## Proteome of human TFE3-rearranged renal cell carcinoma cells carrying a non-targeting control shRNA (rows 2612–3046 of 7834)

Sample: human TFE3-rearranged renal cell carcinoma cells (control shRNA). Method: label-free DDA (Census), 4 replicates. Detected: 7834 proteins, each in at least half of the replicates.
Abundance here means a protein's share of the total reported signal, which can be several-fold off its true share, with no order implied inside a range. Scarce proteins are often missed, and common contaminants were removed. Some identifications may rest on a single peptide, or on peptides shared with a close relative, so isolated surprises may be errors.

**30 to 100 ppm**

| gene | name |
| --- | --- |
| AATF | Protein AATF |
| ABCB10 | ATP-binding cassette sub-family B member 10, mitochondrial |
| ABCB8 | Mitochondrial potassium channel ATP-binding subunit |
| ABCC3 | ATP-binding cassette sub-family C member 3 |
| ABCD1 | ATP-binding cassette sub-family D member 1 |
| ABR | Active breakpoint cluster region-related protein |
| ACAA1 | 3-ketoacyl-CoA thiolase, peroxisomal |
| ACP1 | Low molecular weight phosphotyrosine protein phosphatase |
| ACTL6B | Actin-like protein 6B |
| ADCY5 | Adenylate cyclase type 5 |
| ADGRE5 | Adhesion G protein-coupled receptor E5 |
| AGO1 | Protein argonaute-1 |
| AGO2 | Protein argonaute-2 |
| AGO3 | Protein argonaute-3 |
| AGPAT3 | 1-acyl-sn-glycerol-3-phosphate acyltransferase gamma |
| ALAS1 | 5-aminolevulinate synthase, non-specific, mitochondrial |
| ALDH4A1 | Delta-1-pyrroline-5-carboxylate dehydrogenase, mitochondrial |
| ALDH6A1 | Methylmalonate-semialdehyde/malonate-semialdehyde dehydrogenase [acylating], mitochondrial |
| ANXA11 | Annexin A11 |
| ANXA3 | Annexin A3 |
| ARFGAP2 | ADP-ribosylation factor GTPase-activating protein 2 |
| ARHGDIA | Rho GDP-dissociation inhibitor 1 |
| ARHGEF40 | Rho guanine nucleotide exchange factor 40 |
| ARMCX4 | Armadillo repeat-containing X-linked protein 4 |
| ARPC4 | Actin-related protein 2/3 complex subunit 4 |
| ARPC5 | Actin-related protein 2/3 complex subunit 5 |
| ATAD5 | ATPase family AAA domain-containing protein 5 |
| ATP11A | Phospholipid-transporting ATPase IH |
| ATP6AP2 | Renin receptor |
| ATP6V1B1 | V-type proton ATPase subunit B, kidney isoform |
| ATR | Serine/threonine-protein kinase ATR |
| BAIAP2L1 | BAR/IMD domain-containing adapter protein 2-like 1 |
| BCKDK | Branched-chain alpha-ketoacid dehydrogenase kinase |
| BCR | Breakpoint cluster region protein |
| BICD1 | Protein bicaudal D homolog 1 |
| BLTP2 | Bridge-like lipid transfer protein family member 2 |
| BOP1 | Ribosome biogenesis protein BOP1 |
| BTF3 | Transcription factor BTF3 |
| C11orf98 | Uncharacterized protein C11orf98 |
| CACNA2D1 | Voltage-dependent calcium channel subunit alpha-2/delta-1 |
| CALCOCO2 | Calcium-binding and coiled-coil domain-containing protein 2 |
| CAMLG | Guided entry of tail-anchored proteins factor CAMLG |
| CAMSAP1 | Calmodulin-regulated spectrin-associated protein 1 |
| CBR3 | Carbonyl reductase [NADPH] 3 |
| CCDC50 | Coiled-coil domain-containing protein 50 |
| CCDC9B | Coiled-coil domain-containing protein 9B |
| CD109 | CD109 antigen |
| CDK9 | Cyclin-dependent kinase 9 |
| CELF1 | CUGBP Elav-like family member 1 |
| CEP152 | Centrosomal protein of 152 kDa |
| CEP170B | Centrosomal protein of 170 kDa protein B |
| CHAF1B | Chromatin assembly factor 1 subunit B |
| CHMP5 | Charged multivesicular body protein 5 |
| CHORDC1 | Cysteine and histidine-rich domain-containing protein 1 |
| CLPTM1L | Lipid scramblase CLPTM1L |
| CLUH | Clustered mitochondria protein homolog |
| CNOT9 | CCR4-NOT transcription complex subunit 9 |
| COA1 | Cytochrome c oxidase assembly factor 1 homolog |
| COG5 | Conserved oligomeric Golgi complex subunit 5 |
| COG7 | Conserved oligomeric Golgi complex subunit 7 |
| COPS3 | COP9 signalosome complex subunit 3 |
| COPZ1 | Coatomer subunit zeta-1 |
| COX7A2L | Cytochrome c oxidase subunit 7A2-like, mitochondrial |
| CRAT | Carnitine O-acetyltransferase |
| CRYBG3 | Very large A-kinase anchor protein |
| CRYZ | Quinone oxidoreductase |
| CSNK1A1L | Casein kinase I isoform alpha-like |
| CSRP1 | Cysteine and glycine-rich protein 1 |
| CSTB | Cystatin-B |
| CTAGE1 | cTAGE family member 2 |
| CTDSPL2 | CTD small phosphatase-like protein 2 |
| CTSL | Procathepsin L |
| CUL2 | Cullin-2 |
| CUL5 | Cullin-5 |
| CYB5A | Cytochrome b5 |
| CYCS | Cytochrome c |
| DAG1 | Dystroglycan 1 |
| DAP3 | Small ribosomal subunit protein mS29 |
| DCAF6 | DDB1- and CUL4-associated factor 6 |
| DCUN1D5 | DCN1-like protein 5 |
| DDX4 | Probable ATP-dependent RNA helicase DDX4 |
| DDX51 | ATP-dependent RNA helicase DDX51 |
| DIAPH2 | Protein diaphanous homolog 2 |
| DIP2A | Disco-interacting protein 2 homolog A |
| DIP2C | Disco-interacting protein 2 homolog C |
| DIS3 | Exosome complex exonuclease RRP44 |
| DIS3L2 | DIS3-like exonuclease 2 |
| DLC1 | Rho GTPase-activating protein 7 |
| DMAP1 | DNA methyltransferase 1-associated protein 1 |
| DMXL1 | DmX-like protein 1 |
| DNAH17 | Dynein axonemal heavy chain 17 |
| DNAJA1 | DnaJ homolog subfamily A member 1 |
| DNAJA2 | DnaJ homolog subfamily A member 2 |
| DNAJC1 | DnaJ homolog subfamily C member 1 |
| DNAJC16 | DnaJ homolog subfamily C member 16 |
| DNAJC25 | DnaJ homolog subfamily C member 25 |
| DOCK11 | Dedicator of cytokinesis protein 11 |
| DPF2 | Zinc finger protein ubi-d4 |
| DPP9 | Dipeptidyl peptidase 9 |
| DUS3L | tRNA-dihydrouridine(47) synthase [NAD(P)(+)]-like |
| DYNC1LI2 | Cytoplasmic dynein 1 light intermediate chain 2 |
| EAPP | E2F-associated phosphoprotein |
| ECT2 | Protein ECT2 |
| EDF1 | Endothelial differentiation-related factor 1 |
| EFHD2 | EF-hand domain-containing protein D2 |
| EFL1 | Elongation factor-like GTPase 1 |
| EHBP1 | EH domain-binding protein 1 |
| EHMT2 | Histone-lysine N-methyltransferase EHMT2 |
| EIF2B2 | Translation initiation factor eIF2B subunit beta |
| EIF3K | Eukaryotic translation initiation factor 3 subunit K |
| EIF4H | Eukaryotic translation initiation factor 4H |
| EIF5 | Eukaryotic translation initiation factor 5 |
| ELOVL1 | Very long chain fatty acid elongase 1 |
| EPB41L1 | Band 4.1-like protein 1 |
| EPHB4 | Ephrin type-B receptor 4 |
| EPN1 | Epsin-1 |
| ERG28 | Ergosterol biosynthetic protein 28 homolog |
| ERH | Enhancer of rudimentary homolog |
| ETFDH | Electron transfer flavoprotein-ubiquinone oxidoreductase, mitochondrial |
| EXOC5 | Exocyst complex component 5 |
| EXOSC2 | Exosome complex component RRP4 |
| EXOSC8 | Exosome complex component RRP43 |
| EXOSC9 | Exosome complex component RRP45 |
| FAM162A | Protein FAM162A |
| FAM50A | Protein FAM50A |
| FANCD2 | Fanconi anemia group D2 protein |
| FARP1 | FERM, ARHGEF and pleckstrin domain-containing protein 1 |
| FBXO11 | F-box only protein 11 |
| FERMT2 | Fermitin family homolog 2 |
| FHOD3 | FH1/FH2 domain-containing protein 3 |
| FMN1 | Formin-1 |
| FMNL2 | Formin-like protein 2 |
| FOSL2 | Fos-related antigen 2 |
| FSTL1 | Follistatin-related protein 1 |
| GALNS | N-acetylgalactosamine-6-sulfatase |
| GALNT6 | Polypeptide N-acetylgalactosaminyltransferase 6 |
| GBE1 | 1,4-alpha-glucan-branching enzyme |
| GFUS | GDP-L-fucose synthase |
| GGCX | Vitamin K-dependent gamma-carboxylase |
| GLIPR2 | Golgi-associated plant pathogenesis-related protein 1 |
| GLT8D1 | Glycosyltransferase 8 domain-containing protein 1 |
| GMPPB | Mannose-1-phosphate guanylyltransferase catalytic subunit beta |
| GNAT1 | Guanine nucleotide-binding protein G(t) subunit alpha-1 |
| GNL2 | Nucleolar GTP-binding protein 2 |
| GOLPH3 | Golgi phosphoprotein 3 |
| GOT1 | Aspartate aminotransferase, cytoplasmic |
| GPKOW | G-patch domain and KOW motifs-containing protein |
| GPS1 | COP9 signalosome complex subunit 1 |
| GPX8 | Probable glutathione peroxidase 8 |
| GULP1 | PTB domain-containing engulfment adapter protein 1 |
| HADH | Hydroxyacyl-coenzyme A dehydrogenase, mitochondrial |
| HAT1 | Histone acetyltransferase type B catalytic subunit |
| HAUS6 | HAUS augmin-like complex subunit 6 |
| HDAC1 | Histone deacetylase 1 |
| HEBP1 | Heme-binding protein 1 |
| HELZ | Probable helicase with zinc finger domain |
| HIBCH | 3-hydroxyisobutyryl-CoA hydrolase, mitochondrial |
| HINT1 | Adenosine 5'-monophosphoramidase HINT1 |
| HINT2 | Adenosine 5'-monophosphoramidase HINT2 |
| HLTF | Helicase-like transcription factor |
| HMGB3 | High mobility group protein B3 |
| HOOK1 | Protein Hook homolog 1 |
| HS2ST1 | Heparan sulfate 2-O-sulfotransferase 1 |
| HSD17B11 | Estradiol 17-beta-dehydrogenase 11 |
| HSP90AA5P | Putative heat shock protein HSP 90-alpha A5 |
| HSPA14 | Heat shock 70 kDa protein 14 |
| IBTK | Inhibitor of Bruton tyrosine kinase |
| IGSF8 | Immunoglobulin superfamily member 8 |
| IMP4 | U3 small nucleolar ribonucleoprotein protein IMP4 |
| INPPL1 | Phosphatidylinositol 3,4,5-trisphosphate 5-phosphatase 2 |
| ITGA6 | Integrin alpha-6 |
| KAT6A | Histone acetyltransferase KAT6A |
| KCT2 | Keratinocyte-associated transmembrane protein 2 |
| KDELR2 | ER lumen protein-retaining receptor 2 |
| KIAA0319L | Dyslexia-associated protein KIAA0319-like protein |
| KIAA1549 | UPF0606 protein KIAA1549 |
| KIF21B | Kinesin-like protein KIF21B |
| KIF5A | Kinesin heavy chain isoform 5A |
| KNTC1 | Kinetochore-associated protein 1 |
| KPNA5 | Importin subunit alpha-6 |
| KRI1 | Protein KRI1 homolog |
| L3MBTL4 | Lethal(3)malignant brain tumor-like protein 4 |
| LACTB2 | Endoribonuclease LACTB2 |
| LAMTOR2 | Ragulator complex protein LAMTOR2 |
| LCK | Tyrosine-protein kinase Lck |
| LDLR | Low-density lipoprotein receptor |
| LIG1 | DNA ligase 1 |
| LPCAT1 | Lysophosphatidylcholine acyltransferase 1 |
| LPP | Lipoma-preferred partner |
| LRRC15 | Leucine-rich repeat-containing protein 15 |
| LSM8 | U6 snRNA-associated Sm-like protein LSm8 |
| LSR | Lipolysis-stimulated lipoprotein receptor |
| LTN1 | E3 ubiquitin-protein ligase listerin |
| LZTFL1 | Leucine zipper transcription factor-like protein 1 |
| MAFF | Transcription factor MafF |
| MAGI3 | Membrane-associated guanylate kinase, WW and PDZ domain-containing protein 3 |
| MAGOHB | Protein mago nashi homolog 2 |
| MAN1A1 | Mannosyl-oligosaccharide 1,2-alpha-mannosidase IA |
| MAPK1 | Mitogen-activated protein kinase 1 |
| MAT2A | S-adenosylmethionine synthase isoform type-2 |
| MBNL2 | Muscleblind-like protein 2 |
| MCMBP | Mini-chromosome maintenance complex-binding protein |
| MED13 | Mediator of RNA polymerase II transcription subunit 13 |
| MED13L | Mediator of RNA polymerase II transcription subunit 13-like |
| MED17 | Mediator of RNA polymerase II transcription subunit 17 |
| METAP1 | Methionine aminopeptidase 1 |
| MGA | MAX gene-associated protein |
| MICAL1 | [F-actin]-monooxygenase MICAL1 |
| MICALL2 | MICAL-like protein 2 |
| MIPEP | Mitochondrial intermediate peptidase |
| MLLT10 | Protein AF-10 |
| MMAB | Corrinoid adenosyltransferase MMAB |
| MORF4L1 | Mortality factor 4-like protein 1 |
| MPST | 3-mercaptopyruvate sulfurtransferase |
| MRPL16 | Large ribosomal subunit protein uL16m |
| MRPL2 | Large ribosomal subunit protein uL2m |
| MRPL21 | Large ribosomal subunit protein bL21m |
| MRPL24 | Large ribosomal subunit protein uL24m |
| MRPL45 | Large ribosomal subunit protein mL45 |
| MRPL58 | Large ribosomal subunit protein mL62 |
| MRPS2 | Small ribosomal subunit protein uS2m |
| MRPS26 | Small ribosomal subunit protein mS26 |
| MTAP | S-methyl-5'-thioadenosine phosphorylase |
| MTCL2 | Microtubule cross-linking factor 2 |
| MTG1 | Mitochondrial ribosome-associated GTPase 1 |
| MTMR2 | Phosphatidylinositol-3,5-bisphosphate 3-phosphatase MTMR2 |
| MTMR6 | Phosphatidylinositol-3,5-bisphosphate 3-phosphatase MTMR6 |
| MTPAP | Poly(A) RNA polymerase, mitochondrial |
| MTPN | Myotrophin |
| MUC5AC | Mucin-5AC |
| MYCBP | c-Myc-binding protein |
| MYO19 | Unconventional myosin-XIX |
| MYO1A | Unconventional myosin-Ia |
| MYPN | Myopalladin |
| NAA50 | N-alpha-acetyltransferase 50 |
| NDST1 | Bifunctional heparan sulfate N-deacetylase/N-sulfotransferase 1 |
| NDUFA4 | Cytochrome c oxidase subunit NDUFA4 |
| NDUFA5 | NADH dehydrogenase [ubiquinone] 1 alpha subcomplex subunit 5 |
| NDUFA9 | NADH dehydrogenase [ubiquinone] 1 alpha subcomplex subunit 9, mitochondrial |
| NDUFAF5 | Arginine-hydroxylase NDUFAF5, mitochondrial |
| NEMP1 | Nuclear envelope integral membrane protein 1 |
| NFKB1 | Nuclear factor NF-kappa-B p105 subunit |
| NRDC | Nardilysin |
| NRIP1 | Nuclear receptor-interacting protein 1 |
| NSA2 | Ribosome biogenesis protein NSA2 homolog |
| NSRP1 | Nuclear speckle splicing regulatory protein 1 |
| NT5E | 5'-nucleotidase |
| NUMB | Protein numb homolog |
| NVL | Nuclear valosin-containing protein-like |
| OCLN | Occludin |
| P3H3 | Prolyl 3-hydroxylase 3 |
| PACSIN2 | Protein kinase C and casein kinase substrate in neurons protein 2 |
| PACSIN3 | Protein kinase C and casein kinase substrate in neurons protein 3 |
| PARN | Poly(A)-specific ribonuclease PARN |
| PARVA | Alpha-parvin |
| PAX8 | Paired box protein Pax-8 |
| PCID2 | PCI domain-containing protein 2 |
| PCNP | PEST proteolytic signal-containing nuclear protein |
| PDCD10 | Programmed cell death protein 10 |
| PDCD5 | Programmed cell death protein 5 |
| PDPR | Pyruvate dehydrogenase phosphatase regulatory subunit, mitochondrial |
| PEX1 | Peroxisomal ATPase PEX1 |
| PFDN5 | Prefoldin subunit 5 |
| PHF6 | PHD finger protein 6 |
| PIEZO1 | Piezo-type mechanosensitive ion channel component 1 |
| PIP4K2A | Phosphatidylinositol 5-phosphate 4-kinase type-2 alpha |
| PIR | Pirin |
| PKN1 | Serine/threonine-protein kinase N1 |
| PLP2 | Proteolipid protein 2 |
| POLA2 | DNA polymerase alpha subunit B |
| POLDIP2 | Polymerase delta-interacting protein 2 |
| POLR1E | DNA-directed RNA polymerase I subunit RPA49 |
| POLRMT | DNA-directed RNA polymerase, mitochondrial |
| PPM1A | Protein phosphatase 1A |
| PPP1R10 | Serine/threonine-protein phosphatase 1 regulatory subunit 10 |
| PPP6R3 | Serine/threonine-protein phosphatase 6 regulatory subunit 3 |
| PRKCD | Protein kinase C delta type |
| PRKCH | Protein kinase C eta type |
| PROSER2 | Proline and serine-rich protein 2 |
| PRPF38A | Pre-mRNA-splicing factor 38A |
| PRRC2B | Protein PRRC2B |
| PSMA2 | Proteasome subunit alpha type-2 |
| PSME3 | Proteasome activator complex subunit 3 |
| PTPN14 | Tyrosine-protein phosphatase non-receptor type 14 |
| PTPN23 | Tyrosine-protein phosphatase non-receptor type 23 |
| PTPN9 | Tyrosine-protein phosphatase non-receptor type 9 |
| PTPRJ | Receptor-type tyrosine-protein phosphatase eta |
| PTPRT | Receptor-type tyrosine-protein phosphatase T |
| PTTG1IP | Pituitary tumor-transforming gene 1 protein-interacting protein |
| PUM2 | Pumilio homolog 2 |
| PVR | Poliovirus receptor |
| QKI | KH domain-containing RNA-binding protein QKI |
| QSOX1 | Sulfhydryl oxidase 1 |
| R3HDM1 | R3H domain-containing protein 1 |
| RAB11FIP5 | Rab11 family-interacting protein 5 |
| RAB31 | Ras-related protein Rab-31 |
| RAB33B | Ras-related protein Rab-33B |
| RAB6D | Ras-related protein Rab-6D |
| RACGAP1 | Rac GTPase-activating protein 1 |
| RAE1 | mRNA export factor RAE1 |
| RANBP3 | Ran-binding protein 3 |
| RBM5 | RNA-binding protein 5 |
| RCC2 | Protein RCC2 |
| RCOR3 | REST corepressor 3 |
| RETSAT | All-trans-retinol 13,14-reductase |
| RFC4 | Replication factor C subunit 4 |
| RFX5 | DNA-binding protein RFX5 |
| RGS19 | Regulator of G-protein signaling 19 |
| RIGI | Antiviral innate immune response receptor RIG-I |
| RIPK1 | Receptor-interacting serine/threonine-protein kinase 1 |
| RMND5A | E3 ubiquitin-protein transferase RMND5A |
| RNMT | mRNA cap guanine-N(7) methyltransferase |
| RNPS1 | RNA-binding protein with serine-rich domain 1 |
| RPL10L | Ribosomal protein uL16-like |
| RPL21 | Large ribosomal subunit protein eL21 |
| RPL37AP8 | Putative ribosomal protein eL43-like |
| RPL38 | Large ribosomal subunit protein eL38 |
| RRAGA | Ras-related GTP-binding protein A |
| RRM1 | Ribonucleoside-diphosphate reductase large subunit |
| RRS1 | Ribosome biogenesis regulatory protein homolog |
| RUFY2 | RUN and FYVE domain-containing protein 2 |
| S100A16 | Protein S100-A16 |
| SAMM50 | Sorting and assembly machinery component 50 homolog |
| SAR1A | Small COPII coat GTPase SAR1A |
| SARS1 | Serine--tRNA ligase, cytoplasmic |
| SAV1 | Protein salvador homolog 1 |
| SCRN1 | Secernin-1 |
| SDAD1 | Protein SDA1 homolog |
| SEC23B | Protein transport protein Sec23B |
| SENP3 | Sentrin-specific protease 3 |
| SEPTIN2 | Septin-2 |
| SETMAR | Histone-lysine N-methyltransferase SETMAR |
| SF3B6 | Splicing factor 3B subunit 6 |
| SFSWAP | Splicing factor, suppressor of white-apricot homolog |
| SFXN3 | Sideroflexin-3 |
| SGTA | Small glutamine-rich tetratricopeptide repeat-containing protein alpha |
| SH3BP4 | SH3 domain-binding protein 4 |
| SH3PXD2B | SH3 and PX domain-containing protein 2B |
| SLC12A2 | Solute carrier family 12 member 2 |
| SLC12A7 | Solute carrier family 12 member 7 |
| SLC16A1 | Monocarboxylate transporter 1 |
| SLC16A7 | Monocarboxylate transporter 2 |
| SLC27A1 | Long-chain fatty acid transport protein 1 |
| SLC30A5 | Proton-coupled zinc antiporter SLC30A5 |
| SLC4A7 | Sodium bicarbonate cotransporter 3 |
| SLFN13 | Schlafen family member 13 |
| SMAD3 | Mothers against decapentaplegic homolog 3 |
| SMG1 | Serine/threonine-protein kinase SMG1 |
| SMYD5 | Protein-lysine N-trimethyltransferase SMYD5 |
| SNRPD1 | Small nuclear ribonucleoprotein Sm D1 |
| SNX8 | Sorting nexin-8 |
| SOD1 | Superoxide dismutase [Cu-Zn] |
| SORD | Sorbitol dehydrogenase |
| SPART | Spartin |
| SPDL1 | Protein Spindly |
| SPG11 | Spatacsin |
| SPTY2D1 | Protein SPT2 homolog |
| SREBF2 | Sterol regulatory element-binding protein 2 |
| SRGAP2 | SLIT-ROBO Rho GTPase-activating protein 2 |
| SRI | Sorcin |
| SRSF11 | Serine/arginine-rich splicing factor 11 |
| SRSF5 | Serine/arginine-rich splicing factor 5 |
| STAM | Signal transducing adapter molecule 1 |
| STIM1 | Stromal interaction molecule 1 |
| SUGP1 | SURP and G-patch domain-containing protein 1 |
| SUMO1 | Small ubiquitin-related modifier 1 |
| SUN2 | SUN domain-containing protein 2 |
| TAGLN3 | Transgelin-3 |
| TANC2 | Protein TANC2 |
| TAOK2 | Serine/threonine-protein kinase TAO2 |
| TAP2 | Antigen peptide transporter 2 |
| TATDN1 | Deoxyribonuclease TATDN1 |
| TBC1D15 | TBC1 domain family member 15 |
| TBCE | Tubulin-specific chaperone E |
| TCEA3 | Transcription elongation factor A protein 3 |
| TFIP11 | Tuftelin-interacting protein 11 |
| THBS1 | Thrombospondin-1 |
| THNSL1 | Threonine synthase-like 1 |
| THOC5 | THO complex subunit 5 |
| THOP1 | Thimet oligopeptidase |
| TIMMDC1 | Complex I assembly factor TIMMDC1, mitochondrial |
| TIPRL | TIP41-like protein |
| TMED10 | Transmembrane emp24 domain-containing protein 10 |
| TMEM131L | Transmembrane protein 131-like |
| TMEM209 | Transmembrane protein 209 |
| TMEM237 | Transmembrane protein 237 |
| TMEM245 | Transmembrane protein 245 |
| TMSB4X | Thymosin beta-4 |
| TMX2 | Thioredoxin-related transmembrane protein 2 |
| TNIK | TRAF2 and NCK-interacting protein kinase |
| TNS2 | Tensin-2 |
| TOMM6 | Mitochondrial import receptor subunit TOM6 homolog |
| TRAM1 | Translocating chain-associated membrane protein 1 |
| TRIP13 | Pachytene checkpoint protein 2 homolog |
| TRMT1L | tRNA (guanine(27)-N(2))-dimethyltransferase |
| TRUB1 | Pseudouridylate synthase TRUB1 |
| TTC1 | Tetratricopeptide repeat protein 1 |
| TTC14 | Tetratricopeptide repeat protein 14 |
| TTF2 | Transcription termination factor 2 |
| TWF1 | Twinfilin-1 |
| TXNDC17 | Thioredoxin domain-containing protein 17 |
| UBE2O | (E3-independent) E2 ubiquitin-conjugating enzyme |
| UBE3A | Ubiquitin-protein ligase E3A |
| UBE3C | Ubiquitin-protein ligase E3C |
| UBQLN2 | Ubiquilin-2 |
| UBQLN4 | Ubiquilin-4 |
| UBR1 | E3 ubiquitin-protein ligase UBR1 |
| UBXN6 | UBX domain-containing protein 6 |
| USP39 | Ubiquitin carboxyl-terminal hydrolase 39 |
| USP54 | Ubiquitin carboxyl-terminal hydrolase 54 |
| UTP15 | U3 small nucleolar RNA-associated protein 15 homolog |
| UTP18 | U3 small nucleolar RNA-associated protein 18 homolog |
| UTP25 | U3 small nucleolar RNA-associated protein 25 homolog |
| VAC14 | Protein VAC14 homolog |
| VANGL1 | Vang-like protein 1 |
| VARS2 | Valine--tRNA ligase, mitochondrial |
| VCPIP1 | Deubiquitinating protein VCPIP1 |
| VPS29 | Vacuolar protein sorting-associated protein 29 |
| VPS45 | Vacuolar protein sorting-associated protein 45 |
| VPS53 | Vacuolar protein sorting-associated protein 53 homolog |
| WASF2 | Actin-binding protein WASF2 |
| XPOT | Exportin-T |
| YAP1 | Transcriptional coactivator YAP1 |
| YARS2 | Tyrosine--tRNA ligase, mitochondrial |
| YEATS2 | YEATS domain-containing protein 2 |
| YTHDC1 | YTH domain-containing protein 1 |
| YTHDF3 | YTH domain-containing family protein 3 |
| ZBTB11 | Zinc finger and BTB domain-containing protein 11 |
| ZC3H4 | Zinc finger CCCH domain-containing protein 4 |
| ZC3HC1 | Zinc finger C3HC-type protein 1 |
| ZCCHC9 | Zinc finger CCHC domain-containing protein 9 |
| ZDHHC5 | Palmitoyltransferase ZDHHC5 |
| ZGPAT | Zinc finger CCCH-type with G patch domain-containing protein |
| ZNF148 | Zinc finger protein 148 |
| ZNFX1 | NFX1-type zinc finger-containing protein 1 |